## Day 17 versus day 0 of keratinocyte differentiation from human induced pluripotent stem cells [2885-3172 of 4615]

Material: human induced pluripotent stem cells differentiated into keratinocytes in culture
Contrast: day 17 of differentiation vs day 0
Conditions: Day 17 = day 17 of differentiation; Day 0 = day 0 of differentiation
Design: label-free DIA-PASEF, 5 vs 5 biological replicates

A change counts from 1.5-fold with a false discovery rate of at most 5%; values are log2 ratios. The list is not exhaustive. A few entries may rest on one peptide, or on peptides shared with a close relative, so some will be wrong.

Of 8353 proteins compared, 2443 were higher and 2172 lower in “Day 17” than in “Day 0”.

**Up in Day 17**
PPP1R7 (Protein phosphatase 1 regulatory subunit 7): +1.0, 5/5 agree, q=4e-06; XRN1 (5'-3' exoribonuclease 1): +1.0, 5/5 agree, q=2e-05; WDR47 (WD repeat-containing protein 47): +1.0, 5/5 agree, q=0.002; RRBP1 (Ribosome-binding protein 1): +1.0, 5/5 agree, q=2e-06; ALDH1L2 (Mitochondrial 10-formyltetrahydrofolate dehydrogenase): +1.0, 3/3 agree, q=0.001; SNX12 (Sorting nexin-12): +1.0, 5/5 agree, q=7e-06; CNEP1R1 (Nuclear envelope phosphatase-regulatory subunit 1): +1.0, 5/5 agree, q=0.003; SNX14 (Sorting nexin-14): +1.0, 5/5 agree, q=0.0002; ST7 (Suppressor of tumorigenicity 7 protein): +1.0, 5/5 agree, q=0.001; C6orf47 (Uncharacterized protein C6orf47): +1.0, 5/5 agree, q=0.0004; Conta_crap_maxquant: +1.0, 5/5 agree, q=0.004; CORO2A (Coronin-2A): +1.0, 5/5 agree, q=7e-06; ETFDH (Electron transfer flavoprotein-ubiquinone oxidoreductase, mitochondrial): +1.0, 5/5 agree, q=2e-05; PHKB (Phosphorylase b kinase regulatory subunit beta): +1.0, 5/5 agree, q=3e-05; CAP1 (Adenylyl cyclase-associated protein 1): +1.0, 5/5 agree, q=3e-06; VAPA (Vesicle-associated membrane protein-associated protein A): +1.0, 5/5 agree, q=2e-06; SDC1 (Syndecan-1): +1.0, 5/5 agree, q=0.0008; NPEPPS (Puromycin-sensitive aminopeptidase): +1.0, 5/5 agree, q=5e-06; PPP1CB (Serine/threonine-protein phosphatase PP1-beta catalytic subunit): +1.0, 5/5 agree, q=0.0001; ANXA7 (Annexin A7): +1.0, 5/5 agree, q=1e-05; HAGH (Hydroxyacylglutathione hydrolase, mitochondrial): +1.0, 5/5 agree, q=3e-05; DPY19L1 (Protein C-mannosyl-transferase DPY19L1): +1.0, 5/5 agree, q=1e-05; DCTN2 (Dynactin subunit 2): +1.0, 5/5 agree, q=3e-06.
CD55 (Complement decay-accelerating factor): +1.0, 5/5 agree, q=0.004; EPHA2 (Ephrin type-A receptor 2): +1.0, 5/5 agree, q=0.0002; KCNK6 (Potassium channel subfamily K member 6): +1.0, 5/5 agree, q=0.002; VPS4B (Vacuolar protein sorting-associated protein 4B): +1.0, 5/5 agree, q=8e-06; SLC12A9 (Solute carrier family 12 member 9): +1.0, 5/5 agree, q=4e-05; RAB15 (Ras-related protein Rab-15): +1.0, 5/5 agree, q=0.0003; PDCD6IP (Programmed cell death 6-interacting protein): +1.0, 5/5 agree, q=2e-06; REL (Proto-oncogene c-Rel): +1.0, 5/5 agree, q=2e-05; EBAG9 (Receptor-binding cancer antigen expressed on SiSo cells): +1.0, 5/5 agree, q=0.002; PRKAR1A (cAMP-dependent protein kinase type I-alpha regulatory subunit): +1.0, 5/5 agree, q=1e-05; VPS35L (VPS35 endosomal protein-sorting factor-like): +1.0, 5/5 agree, q=5e-06; TPCN1 (Two pore channel protein 1): +1.0, 5/5 agree, q=0.0003; ALDH5A1 (Succinate-semialdehyde dehydrogenase, mitochondrial): +1.0, 5/5 agree, q=2e-05; LETMD1 (LETM1 domain-containing protein 1): +1.0, 5/5 agree, q=0.0001; TSPAN31 (Tetraspanin-31): +1.0, 5/5 agree, q=0.0004; CC2D1B (Coiled-coil and C2 domain-containing protein 1B): +1.0, 5/5 agree, q=2e-05; RCN1 (Reticulocalbin-1): +1.0, 5/5 agree, q=2e-05; MFSD9 (Major facilitator superfamily domain-containing protein 9): +1.0, 5/5 agree, q=0.003; DCAF5 (DDB1- and CUL4-associated factor 5): +1.0, 5/5 agree, q=0.0008; KDM1B (Lysine-specific histone demethylase 2): +1.0, 5/5 agree, q=0.0006; FCHSD1 (F-BAR and double SH3 domains protein 1): +1.0, 5/5 agree, q=0.003; ADPRS (ADP-ribosylhydrolase ARH3): +1.0, 5/5 agree, q=1e-05; PREB (Guanine nucleotide-exchange factor SEC12): +1.0, 5/5 agree, q=5e-06.
GPX7 (Glutathione peroxidase 7): +1.0, 5/5 agree, q=2e-05; LIG4 (DNA ligase 4): +1.0, 5/5 agree, q=8e-05; OGDH (2-oxoglutarate dehydrogenase complex component E1): +1.0, 5/5 agree, q=4e-06; CAPZA1 (F-actin-capping protein subunit alpha-1): +1.0, 5/5 agree, q=2e-06; TBC1D9B (TBC1 domain family member 9B): +1.0, 5/5 agree, q=2e-05; SRSF12 (Serine/arginine-rich splicing factor 12): +1.0, 4/5 agree, q=0.02; RTL8C (Retrotransposon Gag-like protein 8C): +1.0, 5/5 agree, q=0.001; SYNGR1 (Synaptogyrin-1): +1.0, 5/5 agree, q=0.008; PPFIBP1 (Liprin-beta-1): +1.0, 5/5 agree, q=7e-06; CPNE3 (Copine-3): +1.0, 5/5 agree, q=4e-06; PIGK (GPI-anchor transamidase): +1.0, 5/5 agree, q=7e-06; TSPAN13 (Tetraspanin-13): +1.0, 5/5 agree, q=3e-05; MAPKAPK2 (MAP kinase-activated protein kinase 2): +1.0, 5/5 agree, q=0.0002; SPATA20 (Spermatogenesis-associated protein 20): +1.0, 5/5 agree, q=0.0002; SEC61B (Protein transport protein Sec61 subunit beta): +1.0, 5/5 agree, q=0.001; FN3KRP (Ketosamine-3-kinase): +1.0, 5/5 agree, q=2e-05; LASP1 (LIM and SH3 domain protein 1): +1.0, 5/5 agree, q=1e-05; CDC42EP1 (Cdc42 effector protein 1): +1.0, 4/4 agree, q=0.002; UGGT2 (UDP-glucose:glycoprotein glucosyltransferase 2): +1.0, 5/5 agree, q=7e-05; PGS1 (CDP-diacylglycerol--glycerol-3-phosphate 3-phosphatidyltransferase, mitochondrial): +1.0, 5/5 agree, q=6e-05; UBXN4 (UBX domain-containing protein 4): +1.0, 5/5 agree, q=1e-05; TOR1B (Torsin-1B): +1.0, 5/5 agree, q=0.0006; GORASP1 (Golgi reassembly-stacking protein 1): +1.0, 5/5 agree, q=8e-06.
RDH13 (Retinol dehydrogenase 13): +1.0, 5/5 agree, q=3e-05; DDR1 (Epithelial discoidin domain-containing receptor 1): +1.0, 5/5 agree, q=0.0002; RABGAP1 (Rab GTPase-activating protein 1): +1.0, 5/5 agree, q=5e-06; MYH15 (Myosin-15): +1.0, 5/5 agree, q=0.0003; SPPL2A (Signal peptide peptidase-like 2A): +1.0, 5/5 agree, q=0.004; DDAH2 (Putative hydrolase DDAH2): +1.0, 5/5 agree, q=3e-06; TMEM68 (DGAT1/2-independent enzyme synthesizing storage lipids): +1.0, 5/5 agree, q=8e-05; IQCJ-SCHIP1/SCHIP1 (IQCJ-SCHIP1 readthrough transcript protein): +1.0, 4/4 agree, q=0.007; SGSM3 (Small G protein signaling modulator 3): +1.0, 5/5 agree, q=2e-05; DPY19L4 (Probable C-mannosyltransferase DPY19L4): +1.0, 4/4 agree, q=0.0008; SLC39A1 (Zinc transporter ZIP1): +1.0, 5/5 agree, q=0.002; TNFRSF10C (Tumor necrosis factor receptor superfamily member 10C): +1.0, 5/5 agree, q=0.01; FGFR1OP2 (FGFR1 oncogene partner 2): +1.0, 5/5 agree, q=0.002; LAMTOR1 (Ragulator complex protein LAMTOR1): +1.0, 5/5 agree, q=2e-05; ESRP2 (Epithelial splicing regulatory protein 2): +1.0, 5/5 agree, q=2e-05; PLD2 (Phospholipase D2): +1.0, 5/5 agree, q=1e-05; TIPRL (TIP41-like protein): +1.0, 5/5 agree, q=8e-06; ANKRD50 (Ankyrin repeat domain-containing protein 50): +1.0, 5/5 agree, q=1e-05; CEPT1 (Choline/ethanolaminephosphotransferase 1): +1.0, 5/5 agree, q=0.0004; VWA2 (von Willebrand factor A domain-containing protein 2): +1.0, 2/2 agree, q=0.03; VPS26A (Vacuolar protein sorting-associated protein 26A): +1.0, 5/5 agree, q=5e-05; SYPL1 (Synaptophysin-like protein 1): +1.0, 5/5 agree, q=9e-05; TMEM184C (Transmembrane protein 184C): +1.0, 5/5 agree, q=0.003.
PI4KB (Phosphatidylinositol 4-kinase beta): +1.0, 5/5 agree, q=0.0003; SDR39U1 (Epimerase family protein SDR39U1): +1.0, 5/5 agree, q=0.0006; ACO2 (Aconitate hydratase, mitochondrial): +1.0, 5/5 agree, q=9e-06; YWHAQ (14-3-3 protein theta): +1.0, 5/5 agree, q=0.0001; AKAP9 (A-kinase anchor protein 9): +1.0, 5/5 agree, q=8e-06; MAGI3 (Membrane-associated guanylate kinase, WW and PDZ domain-containing protein 3): +1.0, 5/5 agree, q=9e-05; GOLGA1 (Golgin subfamily A member 1): +1.0, 5/5 agree, q=0.0003; ABR (Active breakpoint cluster region-related protein): +1.0, 5/5 agree, q=0.0003; VPS26B (Vacuolar protein sorting-associated protein 26B): +1.0, 5/5 agree, q=2e-05; SCP2 (Sterol carrier protein 2): +1.0, 5/5 agree, q=1e-05; ALDH4A1 (Delta-1-pyrroline-5-carboxylate dehydrogenase, mitochondrial): +1.0, 5/5 agree, q=1e-05; TECR (Very-long-chain enoyl-CoA reductase): +1.0, 5/5 agree, q=8e-06; RAB6D/RAB6C (Ras-related protein Rab-6D): +1.0, 5/5 agree, q=0.0008; TMEM120A (Transmembrane protein 120A): +1.0, 5/5 agree, q=0.0003; EPN2 (Epsin-2): +1.0, 5/5 agree, q=6e-05; ARF5 (ADP-ribosylation factor 5): +1.0, 5/5 agree, q=0.0003; CDA (Cytidine deaminase): +1.0, 4/5 agree, q=0.02; LSM8 (U6 snRNA-associated Sm-like protein LSm8): +1.0, 5/5 agree, q=0.002; SLC36A4 (Neutral amino acid uniporter 4): +1.0, 4/4 agree, q=0.006; FBN1 (Fibrillin-1): +1.0, 5/5 agree, q=0.0003; CXorf38 (Uncharacterized protein CXorf38): +1.0, 5/5 agree, q=2e-05; PACSIN2 (Protein kinase C and casein kinase substrate in neurons protein 2): +1.0, 5/5 agree, q=1e-05; PIGT (GPI-anchor transamidase component PIGT): +1.0, 5/5 agree, q=5e-06.
VAT1 (Synaptic vesicle membrane protein VAT-1 homolog): +1.0, 5/5 agree, q=1e-05; SLC35C2 (Solute carrier family 35 member C2): +1.0, 3/3 agree, q=0.004; BCAP31 (B-cell receptor-associated protein 31): +1.0, 5/5 agree, q=4e-06; POTEF (POTE ankyrin domain family member F): +1.0, 5/5 agree, q=0.004; CYFIP1 (Cytoplasmic FMR1-interacting protein 1): +1.0, 5/5 agree, q=5e-06; CERS6 (Ceramide synthase 6): +1.0, 5/5 agree, q=0.0002; AKR1C2 (Aldo-keto reductase family 1 member C2): +1.0, 5/5 agree, q=0.003; BDH1 (D-beta-hydroxybutyrate dehydrogenase, mitochondrial): +1.0, 5/5 agree, q=3e-05; EDIL3 (EGF-like repeat and discoidin I-like domain-containing protein 3): +1.0, 5/5 agree, q=0.0002; CANT1 (Soluble calcium-activated nucleotidase 1): +1.0, 5/5 agree, q=0.0002; C8orf82 (UPF0598 protein C8orf82): +1.0, 5/5 agree, q=6e-05; ADCY6 (Adenylate cyclase type 6): +1.0, 5/5 agree, q=0.007; MAN1B1 (Endoplasmic reticulum mannosyl-oligosaccharide 1,2-alpha-mannosidase): +1.0, 5/5 agree, q=1e-05; VPS28 (Vacuolar protein sorting-associated protein 28 homolog): +1.0, 5/5 agree, q=0.0009; KIAA2013 (Uncharacterized protein KIAA2013): +1.0, 5/5 agree, q=0.0002; TRIP11 (Thyroid receptor-interacting protein 11): +1.0, 5/5 agree, q=1e-05; TLN1 (Talin-1): +1.0, 5/5 agree, q=3e-06; RRAGA (Ras-related GTP-binding protein A): +1.0, 5/5 agree, q=0.0002; USP12 (Ubiquitin carboxyl-terminal hydrolase 12): +1.0, 4/4 agree, q=0.002; GAL3ST1 (Galactosylceramide sulfotransferase): +1.0, 5/5 agree, q=8e-05; MYL9 (Myosin regulatory light polypeptide 9): +1.0, 5/5 agree, q=0.0003; PI4KA (Phosphatidylinositol 4-kinase alpha): +1.0, 5/5 agree, q=7e-05; STX3 (Syntaxin-3): +1.0, 5/5 agree, q=7e-06.
KIF5B (Kinesin-1 heavy chain): +1.0, 5/5 agree, q=2e-06; HDLBP (Vigilin): +1.0, 5/5 agree, q=7e-06; ZFPL1 (Zinc finger protein-like 1): +1.0, 5/5 agree, q=6e-05; GAB2 (GRB2-associated-binding protein 2): +1.0, 5/5 agree, q=0.002; NUBPL (Iron-sulfur cluster transfer protein NUBPL): +1.0, 5/5 agree, q=6e-05; YWHAZ (14-3-3 protein zeta/delta): +1.0, 5/5 agree, q=2e-05.

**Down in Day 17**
RPL39 (Large ribosomal subunit protein eL39): -0.9, 5/5 agree, q=2e-05; NOP9 (Nucleolar protein 9): -0.9, 5/5 agree, q=2e-05; TBC1D13 (TBC1 domain family member 13): -0.9, 5/5 agree, q=2e-05; RPL26 (Large ribosomal subunit protein uL24): -0.9, 5/5 agree, q=1e-05; RPS5 (Small ribosomal subunit protein uS7): -0.9, 5/5 agree, q=1e-05; PLTP (Phospholipid transfer protein): -0.9, 5/5 agree, q=0.0006; GPC6 (Glypican-6): -0.9, 5/5 agree, q=0.003; POLR2H (DNA-directed RNA polymerases I, II, and III subunit RPABC3): -0.9, 5/5 agree, q=2e-05; RPL27A (Large ribosomal subunit protein uL15): -0.9, 5/5 agree, q=4e-06; FUBP1 (Far upstream element-binding protein 1): -0.9, 5/5 agree, q=5e-06; NACA (Nascent polypeptide-associated complex subunit alpha, muscle-specific form): -0.9, 5/5 agree, q=7e-06; MRPL50 (Large ribosomal subunit protein mL50): -0.9, 5/5 agree, q=0.002; CDC73 (Parafibromin): -0.9, 5/5 agree, q=3e-05; RPS3 (Small ribosomal subunit protein uS3): -0.9, 5/5 agree, q=2e-05; NELFE (Negative elongation factor E): -0.9, 5/5 agree, q=3e-05; RPUSD2 (Pseudouridylate synthase RPUSD2): -0.9, 5/5 agree, q=3e-05; FAM117B (Protein FAM117B): -0.9, 5/5 agree, q=0.0007; SLC12A6 (Solute carrier family 12 member 6): -0.9, 5/5 agree, q=0.0006; RPS20 (Small ribosomal subunit protein uS10): -0.9, 5/5 agree, q=2e-05; RSRC2 (Arginine/serine-rich coiled-coil protein 2): -0.9, 5/5 agree, q=0.0001; WDR77 (Methylosome protein WDR77): -0.9, 5/5 agree, q=0.001; EEF2K (Eukaryotic elongation factor 2 kinase): -0.9, 5/5 agree, q=3e-05; PTPN2 (Tyrosine-protein phosphatase non-receptor type 2): -0.9, 5/5 agree, q=5e-06; ALKBH8 (tRNA (carboxymethyluridine(34)-5-O)-methyltransferase ALKBH8): -0.9, 5/5 agree, q=0.001.
HMBS (Porphobilinogen deaminase): -0.9, 5/5 agree, q=0.0001; METTL2B (tRNA N(3)-cytidine methyltransferase METTL2B): -0.9, 5/5 agree, q=2e-05; NAA50 (N-alpha-acetyltransferase 50): -0.9, 5/5 agree, q=1e-05; METTL16 (RNA N(6)-adenosine-methyltransferase METTL16): -0.9, 5/5 agree, q=3e-05; DNAJC19 (Mitochondrial import inner membrane translocase subunit TIM14): -0.9, 5/5 agree, q=0.0004; PIAS4 (E3 SUMO-protein ligase PIAS4): -0.9, 5/5 agree, q=0.0001; TRIM65 (E3 ubiquitin-protein ligase TRIM65): -0.9, 5/5 agree, q=0.001; CEP131 (Centrosomal protein of 131 kDa): -0.9, 5/5 agree, q=0.0007; RPS11 (Small ribosomal subunit protein uS17): -0.9, 5/5 agree, q=4e-06; NOL8 (Nucleolar protein 8): -0.9, 5/5 agree, q=0.0002; ARHGAP39 (Rho GTPase-activating protein 39): -0.9, 3/3 agree, q=0.02; UBAP2L (Ubiquitin-associated protein 2-like): -0.9, 5/5 agree, q=2e-05; BRD8 (Bromodomain-containing protein 8): -0.9, 5/5 agree, q=0.0001; POLR2E (DNA-directed RNA polymerases I, II, and III subunit RPABC1): -0.9, 5/5 agree, q=1e-05; MSI2 (RNA-binding protein Musashi homolog 2): -0.9, 5/5 agree, q=0.0001; NSMCE1 (Non-structural maintenance of chromosomes element 1 homolog): -0.9, 5/5 agree, q=0.0001; PTGES3 (Prostaglandin E synthase 3): -0.9, 5/5 agree, q=3e-05; RPS6 (Small ribosomal subunit protein eS6): -0.9, 5/5 agree, q=2e-05; SH3GL3 (Endophilin-A3): -0.9, 5/5 agree, q=0.002; GEMIN6 (Gem-associated protein 6): -0.9, 5/5 agree, q=0.0003; PRB3 (Basic salivary proline-rich protein 3): -0.9, 4/5 agree, q=0.02; SRBD1 (S1 RNA-binding domain-containing protein 1): -0.9, 5/5 agree, q=2e-05; CCT6B (T-complex protein 1 subunit zeta-2): -0.9, 5/5 agree, q=0.0002; DNM3 (Dynamin-3): -0.9, 5/5 agree, q=0.0003.
RPL23A (Large ribosomal subunit protein uL23): -0.9, 5/5 agree, q=1e-05; ZNF581 (Zinc finger protein 581): -0.9, 5/5 agree, q=0.0006; SH3BP4 (SH3 domain-binding protein 4): -0.9, 5/5 agree, q=6e-05; PHF6 (PHD finger protein 6): -0.9, 5/5 agree, q=2e-05; ATXN10 (Ataxin-10): -0.9, 5/5 agree, q=3e-05; MFHAS1 (Malignant fibrous histiocytoma-amplified sequence 1): -0.9, 3/3 agree, q=0.04; PRR12 (Proline-rich protein 12): -0.9, 5/5 agree, q=0.002; PRRC2B (Protein PRRC2B): -0.9, 5/5 agree, q=5e-05; E2F6 (Transcription factor E2F6): -0.9, 4/4 agree, q=0.01; JPT2 (Jupiter microtubule associated homolog 2): -0.9, 5/5 agree, q=0.0007; HPRT1 (Hypoxanthine-guanine phosphoribosyltransferase): -0.9, 5/5 agree, q=7e-05; LCMT2 (tRNA wybutosine-synthesizing protein 4): -0.9, 5/5 agree, q=4e-05; SNX21 (Sorting nexin-21): -0.9, 4/4 agree, q=0.002; CEP97 (Centrosomal protein of 97 kDa): -0.9, 5/5 agree, q=8e-05; FKBP8 (Peptidyl-prolyl cis-trans isomerase FKBP8): -0.9, 5/5 agree, q=2e-05; GLCCI1 (Glucocorticoid-induced transcript 1 protein): -0.9, 5/5 agree, q=0.001; SPIRE1 (Protein spire homolog 1): -0.9, 4/4 agree, q=0.003; RPUSD3 (Mitochondrial mRNA pseudouridine synthase RPUSD3): -0.9, 5/5 agree, q=0.0002; IARS1 (Isoleucine--tRNA ligase, cytoplasmic): -0.9, 5/5 agree, q=8e-06; EXOSC7 (Exosome complex component RRP42): -0.9, 5/5 agree, q=2e-05; SRSF7 (Serine/arginine-rich splicing factor 7): -0.9, 5/5 agree, q=7e-06; MTRR (Methionine synthase reductase): -0.9, 5/5 agree, q=0.0002; SMC5 (Structural maintenance of chromosomes protein 5): -0.9, 5/5 agree, q=6e-05; ATAD3B (ATPase family AAA domain-containing protein 3B): -0.9, 5/5 agree, q=0.0002.
PPP4R3B (Serine/threonine-protein phosphatase 4 regulatory subunit 3B): -0.9, 5/5 agree, q=0.0002; PCBP2 (Poly(rC)-binding protein 2): -0.9, 5/5 agree, q=9e-05; ATF7IP2 (Activating transcription factor 7-interacting protein 2): -0.9, 4/5 agree, q=0.02; OTUD6B (Deubiquitinase OTUD6B): -0.9, 5/5 agree, q=2e-05; SERPINB3 (Serpin B3): -0.9, 5/5 agree, q=0.001; LIG3 (DNA ligase 3): -0.9, 5/5 agree, q=1e-05; HIKESHI (Protein Hikeshi): -0.9, 5/5 agree, q=0.001; ZNF813 (Zinc finger protein 813): -0.9, 5/5 agree, q=0.002; RPL5 (Large ribosomal subunit protein uL18): -0.9, 5/5 agree, q=9e-06; NRDC (Nardilysin): -0.9, 5/5 agree, q=2e-05; BAZ1B (Tyrosine-protein kinase BAZ1B): -0.9, 5/5 agree, q=1e-05; WASF3 (Actin-binding protein WASF3): -0.9, 5/5 agree, q=0.007; KYAT1 (Kynurenine--oxoglutarate transaminase 1): -0.9, 5/5 agree, q=0.0001; ZNF207 (BUB3-interacting and GLEBS motif-containing protein ZNF207): -0.9, 5/5 agree, q=4e-05; RPL4 (Large ribosomal subunit protein uL4): -0.9, 5/5 agree, q=3e-06; SAMD1 (Sterile alpha motif domain-containing protein 1): -0.9, 5/5 agree, q=0.0003; DYSF (Dysferlin): -0.9, 5/5 agree, q=0.0003; FMNL3 (Formin-like protein 3): -0.9, 5/5 agree, q=0.003; CENPI (Centromere protein I): -0.9, 4/4 agree, q=0.007; USP48 (Ubiquitin carboxyl-terminal hydrolase 48): -0.9, 5/5 agree, q=2e-05; SMNDC1 (Survival of motor neuron-related-splicing factor 30): -0.9, 5/5 agree, q=0.0008; FSCN1 (Fascin): -0.9, 5/5 agree, q=9e-05; RPS27 (Small ribosomal subunit protein eS27): -0.9, 5/5 agree, q=0.0002; SCLY (Selenocysteine lyase): -0.9, 5/5 agree, q=7e-05.
SPTA1 (Spectrin alpha chain, erythrocytic 1): -0.9, 3/3 agree, q=0.003; NOP58 (Nucleolar protein 58): -0.9, 5/5 agree, q=5e-06; HAUS8 (HAUS augmin-like complex subunit 8): -0.9, 5/5 agree, q=0.0002; SCARB1 (Scavenger receptor class B member 1): -0.9, 3/3 agree, q=0.02; RPS24 (Small ribosomal subunit protein eS24): -0.9, 5/5 agree, q=0.0001; RPS10 (Small ribosomal subunit protein eS10): -0.9, 5/5 agree, q=9e-06; TMPO (Lamina-associated polypeptide 2, isoform alpha): -0.9, 5/5 agree, q=5e-06; COA1 (Cytochrome c oxidase assembly factor 1 homolog): -0.9, 5/5 agree, q=0.003; FAM136A (Protein FAM136A): -0.9, 5/5 agree, q=0.002; ZNF646 (Zinc finger protein 646): -0.9, 5/5 agree, q=0.002; STAU2 (Double-stranded RNA-binding protein Staufen homolog 2): -0.9, 5/5 agree, q=1e-05; GMPS (GMP synthase [glutamine-hydrolyzing]): -0.9, 5/5 agree, q=1e-05; POLR3B (DNA-directed RNA polymerase III subunit RPC2): -0.9, 5/5 agree, q=3e-05; SMC3 (Structural maintenance of chromosomes protein 3): -0.9, 5/5 agree, q=9e-06; ARID1A (AT-rich interactive domain-containing protein 1A): -0.9, 5/5 agree, q=6e-06; TRMT1L (tRNA (guanine(27)-N(2))-dimethyltransferase): -0.9, 5/5 agree, q=2e-05; NAA15 (N-alpha-acetyltransferase 15, NatA auxiliary subunit): -0.9, 5/5 agree, q=7e-06; NTPCR (Cancer-related nucleoside-triphosphatase): -0.9, 5/5 agree, q=3e-05; YLPM1 (YLP motif-containing protein 1): -0.9, 5/5 agree, q=9e-06; NADK (NAD kinase): -0.9, 5/5 agree, q=0.0002; MCRIP1 (Mapk-regulated corepressor-interacting protein 1): -0.9, 5/5 agree, q=0.0003; EIF4A1 (Eukaryotic initiation factor 4A-I): -0.9, 5/5 agree, q=3e-06; KDM1A (Lysine-specific histone demethylase 1A): -0.9, 5/5 agree, q=1e-05; RBM4 (RNA-binding protein 4): -0.9, 5/5 agree, q=1e-05.
ZBED5 (Zinc finger BED domain-containing protein 5): -0.9, 4/4 agree, q=0.002; PRELID1 (PRELI domain-containing protein 1, mitochondrial): -0.9, 3/3 agree, q=0.02; PELP1 (Proline-, glutamic acid- and leucine-rich protein 1): -0.9, 5/5 agree, q=1e-05; RPS9 (Small ribosomal subunit protein uS4): -0.9, 5/5 agree, q=4e-05; NPRL3 (GATOR1 complex protein NPRL3): -0.8, 5/5 agree, q=0.0004; RPL15 (Large ribosomal subunit protein eL15): -0.8, 5/5 agree, q=3e-05; RPL19 (Large ribosomal subunit protein eL19): -0.8, 5/5 agree, q=3e-06; HNRNPDL (Heterogeneous nuclear ribonucleoprotein D-like): -0.8, 5/5 agree, q=1e-05; MRM1 (rRNA methyltransferase 1, mitochondrial): -0.8, 5/5 agree, q=0.0001; ELP3 (Elongator complex protein 3): -0.8, 5/5 agree, q=2e-05; PRXL2B (Prostamide/prostaglandin F synthase): -0.8, 5/5 agree, q=0.0004; CDC16 (Cell division cycle protein 16 homolog): -0.8, 5/5 agree, q=2e-05; GID4 (Glucose-induced degradation protein 4 homolog): -0.8, 4/4 agree, q=0.01; SBNO1 (Protein strawberry notch homolog 1): -0.8, 5/5 agree, q=8e-05; DAXX (Death domain-associated protein 6): -0.8, 5/5 agree, q=5e-05; PHLPP1 (PH domain leucine-rich repeat-containing protein phosphatase 1): -0.8, 5/5 agree, q=0.001; IGSF8 (Immunoglobulin superfamily member 8): -0.8, 5/5 agree, q=0.003; XRCC3 (DNA repair protein XRCC3): -0.8, 2/2 agree, q=0.02; BST2 (Bone marrow stromal antigen 2): -0.8, 4/5 agree, q=0.009; XPO4 (Exportin-4): -0.8, 5/5 agree, q=4e-05; Mgu (Uroporphyrinogen-III synthase): -0.8, 5/5 agree, q=0.009; YJU2 (Splicing factor YJU2): -0.8, 5/5 agree, q=0.0003; PRMT5 (Protein arginine N-methyltransferase 5): -0.8, 5/5 agree, q=1e-05; FAM118B (Protein FAM118B): -0.8, 5/5 agree, q=4e-05.